CE 19:2

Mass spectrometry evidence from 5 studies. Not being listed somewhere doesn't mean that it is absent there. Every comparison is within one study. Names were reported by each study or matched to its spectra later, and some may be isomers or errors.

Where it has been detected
blood plasma (Homo sapiens) [1 study]
cecum (Mus musculus) [1 study]
cecum (Mus musculus with Bacteroides thetaiotaomicron) [1 study]
cerebral cortex (Mus musculus) [1 study]
feces (Mus musculus) [1 study]
blood serum (Rattus norvegicus) [1 study]